**end4 Endocytosis protein end4, Schizosaccharomyces pombe [Q9P6L5]**

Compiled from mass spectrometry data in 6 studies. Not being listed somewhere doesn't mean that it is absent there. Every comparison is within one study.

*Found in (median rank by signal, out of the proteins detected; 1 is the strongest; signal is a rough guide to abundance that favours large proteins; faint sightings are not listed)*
- cultured cells — #430 of 1800 (4 studies, 120 to 530)

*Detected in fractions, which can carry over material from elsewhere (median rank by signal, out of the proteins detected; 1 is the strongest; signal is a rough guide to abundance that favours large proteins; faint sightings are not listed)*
- cultured cells, culture medium — #500 of 2800 (1 study)

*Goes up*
- Schizosaccharomyces pombe whole-cell lysates; phosphate-free medium for 12 h vs before starvation: 1.4x
- Schizosaccharomyces pombe whole-cell lysates; phosphate-free medium for 24 h vs before starvation: 1.6x